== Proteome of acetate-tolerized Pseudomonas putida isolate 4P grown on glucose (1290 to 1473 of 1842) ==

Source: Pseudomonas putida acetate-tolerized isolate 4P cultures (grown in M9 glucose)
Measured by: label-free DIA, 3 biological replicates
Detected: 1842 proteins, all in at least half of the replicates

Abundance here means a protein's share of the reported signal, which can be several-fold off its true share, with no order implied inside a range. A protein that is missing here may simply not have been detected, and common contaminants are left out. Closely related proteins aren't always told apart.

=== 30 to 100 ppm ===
algT (RNA polymerase sigma factor) [Q88MZ1]
ampC (Beta-lactamase) [Q88IX3]
anmK (Anhydro-N-acetylmuramic acid kinase) [Q88QQ4]
apaG (Protein ApaG) [Q88QT7]
ccoN-2 (Cytochrome c oxidase, cbb3-type, subunit I) [Q88F44]
cheR2 (Chemotaxis protein methyltransferase Cher2) [Q88ER1]
cmoA (Carboxy-S-adenosyl-L-methionine synthase) [Q88MX7]
cobO (Cob(I)alamin adenosyltransferase) [Q88MA2]
colR (DNA-binding response regulator ColR) [Q88PE9]
crp (Catabolite gene activator Crp) [Q88QR4]
csuC (Type 1 pili usher pathway chaperone CsuC) [Q88KC9]
dapF (Diaminopimelate epimerase) [Q88CF3]
dnaG (DNA primase) [P0A118]
engB (Probable GTP-binding protein EngB) [Q88RK5]
estB (Carboxylesterase) [Q88NB6]
exbD (Ferric siderophore transport system, inner membrane protein ExbD) [Q88C76]
fadA (3-ketoacyl-CoA thiolase) [Q88L01]
fdhE (Protein FdhE homolog) [Q88QJ9]
fruA (Phosphotransferase system, fructose-specific IIBC component) [Q88PQ3]
ftsI (Penicillin-binding protein 3) [Q88N82]
ftsX (Cell division protein FtsX) [Q88CS1]
gacS (Histidine kinase) [Q88MC3]
hpd (4-hydroxyphenylpyruvate dioxygenase) [Q88HC7]
hsdS (Type I restriction-modification system, S subunit) [Q88DS7]
ispA (Geranyltranstransferase) [Q88QG6]
ispD (2-C-methyl-D-erythritol 4-phosphate cytidylyltransferase) [Q88MF7]
lpxB (Lipid-A-disaccharide synthase) [Q88MG7]
mcpG (Methyl-accepting chemotaxis protein McpG) [Q88N45]
mgtE (Magnesium transporter MgtE) [Q88EJ1]
mltB (Membrane-bound lytic murein transglycosylase B) [Q88DM0]
mutL (DNA mismatch repair protein MutL) [Q88DD1]
nadA (Quinolinate synthase A) [Q88NH8]
nadD (Probable nicotinate-nucleotide adenylyltransferase) [Q88DL5]
opgH (Glucans biosynthesis glucosyltransferase H) [Q88D04]
paaH (3-hydroxybutyryl-CoA dehydrogenase) [Q88GG9]
pcaR (Pca regulon regulatory protein) [Q88N41]
pdxB (Erythronate-4-phosphate dehydrogenase) [Q88L20]
phaC (Poly(3-hydroxyalkanoate) polymerase 2) [Q88D23]
phoU (Phosphate-specific transport system accessory protein PhoU) [Q88C58]
pilH (Type IV pili response regulator PilH) [Q88D37]
ppiA (Peptidyl-prolyl cis-trans isomerase) [Q88EC5]
PP_0019 (Uncharacterized protein) [Q88RW0]
PP_0020 (Uncharacterized protein) [Q88RV9]
PP_0058 (1-acyl-sn-glycerol-3-phosphate acyltransferase, putative) [Q88RS1]
PP_0088 (Luciferase-like monooxygenase) [Q88RP1]
PP_0139 (Lipoprotein, putative) [Q88RJ0]
PP_0180 (Cytochrome c family protein) [Q88RF0]
PP_0196 (ABC transporter, ATP-binding protein, putative) [Q88RD6]
PP_0226 (Cysteine ABC transporter, permease protein, putative) [Q88RA7]
PP_0264 (Histidine kinase) [Q88R70]
PP_0281 (Amino acid ABC transporter, permease protein) [Q88R53]
PP_0354 (CBS domain protein) [Q88QY0]
PP_0500 (dTDP-4-rhamnose reductase-related protein) [Q88QJ2]
PP_0509 (Uncharacterized protein) [Q88QI3]
PP_0512 (Lipoprotein) [Q88QI1]
PP_0581 (3-oxoacyl-(Acyl-carrier-protein) reductase) [Q88QB3]
PP_0637 (ISPpu15, transposase Orf2) [Q877Q0]
PP_0672 (Sensory box protein) [Q88Q26]
PP_0695 (Uncharacterized protein) [Q88Q03]
PP_0769 (Sensor histidine kinase) [Q88PS9]
PP_0790 (Inner membrane protein AmpE) [Q88PQ8]
PP_0799 (Porin, putative) [Q88PP9]
PP_0804 (Protein secretion ABC efflux system, permease and ATP-binding protein) [Q88PP4]
PP_0805 (Outer membrane efflux protein) [Q88PP3]
PP_0807 (Sigma-54 dependent transcriptional regulator) [Q88PP1]
PP_0824 (Phosphate ABC transporter, periplasmic phosphate-binding protein, putative) [Q88PM6]
PP_0837 (Regulator of flagellation) [Q88PL3]
PP_0868 (Glycine betaine/carnitine/choline ABC transporter, ATP-binding protein, putative) [Q88PI2]
PP_0925 (Acyl-CoA dehydrogenase) [Q88PC5]
PP_0971 (SnoaL-like domain-containing protein) [Q88P82]
PP_1017 (Sugar ABC transporter, permease protein) [Q88P36]
PP_1056 (Iron-chelator utilization protein, putative) [Q88NZ7]
PP_1069 (Amino acid ABC transporter, permease protein) [Q88NY4]
PP_1128 (OmpA family protein) [Q88NS6]
PP_1184 (Dienelactone hydrolase family protein) [Q88NM3]
PP_1209 (Cold-shock domain family protein) [Q88NJ8]
PP_1313 (Transcriptional regulator, AraC family) [Q88N99]
PP_1392 (NAD-binding protein, putative) [Q88N24]
PP_1397 (Uncharacterized protein) [Q88N19]
PP_1406 (DUF4917 domain-containing protein) [Q88N10]
PP_1476 (YaeQ family protein) [Q88MU2]
PP_1492 (Sensor histidine kinase/response regulator) [Q88MS6]
PP_1659 (Cytochrome C) [Q88MB5]
PP_1695 (Sodium-solute symporter/sensory box histidine kinase/response regulator, putative) [Q88M79]
PP_1865 (ISPpu8, transposase) [Q877V8]
PP_1918 (Endolytic murein transglycosylase) [Q88LL2]
PP_1964 (Deoxynucleotide monophosphate kinase, putative) [Q88LG8]
PP_2019 (Membrane protein, putative) [Q88LB6]
PP_2037 (Aldolase, putative) [Q88L98]
PP_2102 (Deoxyguanosinetriphosphate triphosphohydrolase, putative) [Q88L33]
PP_2140 (PasA protein) [Q88KZ8]
PP_2147 (Peptidoglycan-binding protein CsiV) [Q88KZ2]
PP_2230 (Multicomponent potassium-proton antiporter, subunit A/B, putative) [Q88KR0]
PP_2233 (Hydrolase, isochorismatase family) [Q88KQ7]
PP_2330 (ATP-grasp domain-containing protein) [Q88KG0]
PP_2356 (Phytochrome family protein, putative) [Q88KD4]
PP_2389 (YqcI/YcgG family protein) [Q88KA1]
PP_2436 (Transcriptional regulator, LysR family) [Q88K55]
PP_2449 (SPOR domain-containing protein) [Q88K43]
PP_2462 (Lipoprotein) [Q88K30]
PP_2476 (Alcohol dehydrogenase, zinc-containing) [Q88K17]
PP_2545 (Trans-aconitate methyltransferase, putative) [Q88JV2]
PP_2566 (Leucine-rich repeat domain protein) [Q88JT1]
PP_2680 (Aldehyde dehydrogenase family protein) [Q88JG9]
PP_2874 (Uncharacterized protein) [Q88IX5]
PP_3019 (Carbon-nitrogen hydrolase family protein) [Q88II0]
PP_3067 (PIN like domain-containing protein) [Q88ID2]
PP_3090 (OmpA domain protein) [Q88IA9]
PP_3100 (Type VI secretion protein) [Q88I99]
PP_3134 (Conserved domain protein) [Q88I67]
PP_3139 (Glycosyl transferase, group 1 family protein) [Q88I62]
PP_3140 (Glycosyl transferase, group 2 family protein) [Q88I61]
PP_3289 (Acetyltransferase, GNAT family) [Q88HR4]
PP_3290 (Universal stress protein family) [Q88HR3]
PP_3364 (Response regulator) [Q88HJ2]
PP_3437 (CBS domain protein) [Q88HC3]
PP_3441 (Uncharacterized protein) [Q88HB9]
PP_3546 (Sensory box histidine kinase/response regulator) [Q88H19]
PP_3720 (NAD(P)H quinone oxidoreductase, putative) [Q88GK1]
PP_3782 (Carrier domain-containing protein) [Q88GE2]
PP_3806 (Hydrolase, isochorismatase family) [Q88GB8]
PP_3814 (Polyamine ABC transporter, periplasmic polyamine-binding protein) [Q88GB0]
PP_3827 (Nitronate monooxygenase) [Q88G98]
PP_3909 (Uncharacterized protein) [Q88G17]
PP_3931 (Transporter, sodium/sulfate symporter family) [Q88FZ5]
PP_4053 (Glycosyl hydrolase, putative) [Q88FN6]
PP_4066 (Enoyl-CoA hydratase, putative) [Q88FM3]
PP_4100 (Transcriptional regulator, Cro/CI family) [Q88FJ5]
PP_4154 (ThrB family protein/aminotransferase, class III) [Q88FE3]
PP_4199 (Lipoprotein, putative) [Q88F99]
PP_4222 (SyrP protein, putative) [Q88F76]
PP_4285 (5-hydroxyisourate hydrolase) [Q88F14]
PP_4295 (Transcriptional regulator, TetR family) [Q88F05]
PP_4308 (Transcriptional regulator, AsnC family) [Q88EZ2]
PP_4313 (Peptidyl-prolyl cis-trans isomerase) [Q88EY7]
PP_4319 (Lipoprotein) [Q88EY2]
PP_4364 (Anti-sigma F factor antagonist, putative) [Q88ET9]
PP_4447 (DUF4297 domain-containing protein) [Q88EL5]
PP_4476 (Topoisomerase II) [Q88EI6]
PP_4499 (Sua5/YciO/YrdC/YwlC family protein) [Q88EG5]
PP_4503 (DNA-binding response regulator) [Q88EG2]
PP_4539 (Transcriptional regulator, LysR family) [Q88EC7]
PP_4542 (ABC transporter, ATP-binding protein/permease protein, putative) [Q88EC4]
PP_4543 (N-acetyltransferase) [Q88EC3]
PP_4632 (Oxidoreductase, short-chain dehydrogenase/reductase family) [Q88E36]
PP_4668 (Transcriptional regulator, LysR family) [Q88E00]
PP_4905 (Motility protein, MotA family) [Q88DC2]
PP_4943 (Glycosyl transferase, putative) [Q88D84]
PP_4949 (TldD/PmbA family protein) [Q88D78]
PP_4966 (Transcriptional regulator, ArsR family) [Q88D61]
PP_4983 (Flavin-containing monamine oxidase family protein) [Q88D45]
PP_5008 (Polyhydroxyalkanoate granule-associated protein GA1) [Q88D20]
PP_5021 (Methyl-accepting chemotaxis transducer) [Q88D08]
PP_5023 (Amino acid ABC transporter, permease protein) [Q88D06]
PP_5039 (DUF924 domain-containing protein) [Q88CZ0]
PP_5113 (Predicted Zn-dependent peptidases) [Q88CR7]
PP_5120 (Aldehyde dehydrogenase) [Q88CR0]
PP_5231 (Hydrolase, haloacid dehalogenase-like family) [Q88CF0]
PP_5330 (Major facilitator family transporter) [Q88C53]
PP_5331 (Long-chain acyl-CoA thioester hydrolase family protein) [Q88C52]
PP_5345 (Acetyltransferase, GNAT family) [Q88C38]
PP_5365 (Cyclopropane-fatty-acyl-phospholipid synthase, putative) [Q88C18]
priA (Primosomal protein N') [Q88CU2]
ptsN (Phosphotransferase system, nitrogen regulatory IIA protein) [Q88PA0]
pvdE (Pyoverdine ABC export system, permease/ATP-binding protein) [Q88F82]
pvdQ (Acyl-homoserine lactone acylase PvdQ) [Q88IU8]
radA (DNA repair protein radA) [Q88E24]
recB (RecBCD enzyme subunit RecB) [Q88DZ5]
rep (ATP-dependent DNA helicase Rep) [Q88CB7]
rlmG (Ribosomal RNA large subunit methyltransferase G) [Q88E20]
rnd (Ribonuclease D) [Q88E75]
rnt (Ribonuclease T) [Q88NW8]
rsgA (Small ribosomal subunit biogenesis GTPase RsgA) [Q88DC4]
ruvB (Holliday junction branch migration complex subunit RuvB) [Q88NJ0]
selD (Selenide, water dikinase) [P59392]
sspB (Stringent starvation protein B) [Q88N91]
tauD (Alpha-ketoglutarate-dependent taurine dioxygenase) [Q88RA3]
thiD (Phosphomethylpyrimidine kinase) [Q88DP2]
thiE (Thiamine-phosphate synthase) [Q88DP1]
trxC (Thioredoxin 2) [Q88CW1]
tsaC (Threonylcarbamoyl-AMP synthase) [Q88RQ9]
waaP (Lipopolysaccharide core heptose(I) kinase) [Q88QZ0]
wbpY (Glycosyl transferase WbpY) [Q88LX6]
xseB (Exodeoxyribonuclease 7 small subunit) [Q88QG5]